## Arabidopsis thaliana ACT domain-containing protein ACR11 (ACR11)

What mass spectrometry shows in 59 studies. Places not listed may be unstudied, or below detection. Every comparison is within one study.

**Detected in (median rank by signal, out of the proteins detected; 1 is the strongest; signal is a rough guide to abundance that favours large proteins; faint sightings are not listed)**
- leaf  no. 260 of 2100 (17 studies, middle half 240 to 320)
- rosette  no. 300 of 2500 (5 studies, 250 to 400)
- seedling  no. 450 of 3900 (20 studies, middle half 270 to 650)
- shoot  no. 490 of 4100 (6 studies, 120 to 920)
- whole plant  no. 540 of 4600 (5 studies, 60 to 760)
- leaf epidermis (Arabidopsis thaliana with Fusarium graminearum)  no. 520 of 3600 (1 study)
- leaf epidermis  no. 560 of 3700 (1 study)
- seedling (Arabidopsis thaliana with Actinacidiphila bryophytorum)  no. 600 of 2400 (1 study)
- seedling (Arabidopsis thaliana with Actinacidiphila cocklensis)  no. 620 of 2400 (1 study)
- root  no. 2500 of 5500 (4 studies, 1900 to 3500)

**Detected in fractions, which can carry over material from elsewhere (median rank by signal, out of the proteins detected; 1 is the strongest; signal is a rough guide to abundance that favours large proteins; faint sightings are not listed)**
- leaf, ammonium sulfate fraction  no. 130 of 1300 (1 study)
- leaf, apoplastic fluid  no. 190 of 1300 (1 study)
- leaf, cell wall  no. 380 of 2300 (1 study)
- leaf nuclei, nuclear extract  no. 350 of 1600 (1 study)
- chloroplasts  no. 540 of 3700 (1 study)
- leaf, membranes  no. 750 of 2600 (1 study)

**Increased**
- seeds of Arabidopsis thaliana Col-0; 72 h vs 48 h after imbibition: 5.2x (n=3)
- whole seedlings of Arabidopsis thaliana Col-0 grown 3 days in the dark; 24 h white light vs 0 h (etiolated): 2.8x (n=3)
- whole seedlings of Arabidopsis thaliana Col-0 grown 3 days in the dark; 48 h white light vs 0 h (etiolated): 3.6x (n=3)
- whole seedlings of Arabidopsis thaliana Col-0 grown 3 days in the dark; 72 h white light vs 0 h (etiolated): 5.5x (n=3)
- whole seedlings of Arabidopsis thaliana Col-0 grown 3 days in the dark; 96 h white light vs 0 h (etiolated): 5.4x (n=3)

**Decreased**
- 3-day-old Arabidopsis thaliana seedlings; bpg2 mutant with heterozygous uS10c deletion vs wild type: 1.7x (n=3)
- seedlings of Arabidopsis thaliana Col-0; 150 mM NaCl for 2 days vs untreated, in Col-0: 1.6x (n=3)
- rof1 rof2 double mutant Arabidopsis thaliana seedlings vs wild-type Arabidopsis thaliana seedlings; rof1 rof2 double mutant vs wild type, both at 22 °C: 1.8x (n=3)
- 6-day-old Arabidopsis thaliana Col-0 seedlings; lincomycin vs untreated, in Col-0: 16x (n=3)
- 6-day-old Arabidopsis thaliana gun1-102 mutant seedlings; lincomycin vs untreated, in gun1-102 mutant: 13x (n=3)
- whole Arabidopsis thaliana plants; var1-1 mutant vs wild type, under cold stress at 12 °C: 1.5x (n=3)
- Arabidopsis thaliana Col-0 plants; nitrogen starvation vs control with nitrogen: 2.7x (n=4)
- Arabidopsis thaliana plants; nitrogen starvation vs control with nitrogen, in atg5 knockout: 3.4x (n=4)
- Arabidopsis thaliana plants; nitrogen starvation vs control with nitrogen, in atg7 knockout: 3.6x (n=4)
- Arabidopsis thaliana plants; nitrogen starvation vs control with nitrogen, in atg8 nine-gene mutant: 3.3x (n=4)

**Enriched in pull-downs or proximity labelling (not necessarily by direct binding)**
- anti-GFP pull-downs from three-week-old Arabidopsis thaliana plants; SWP73B-YFP pull-down vs YFP-only control: 3.7x (n=6)
- anti-GFP pull-downs from three-week-old Arabidopsis thaliana plants; SWP73A-YFP pull-down vs YFP-only control: 2.6x (n=6)
- anti-GFP pull-downs from three-week-old Arabidopsis thaliana plants; SWI3D-YFP pull-down vs YFP-only control: 4.8x (n=3)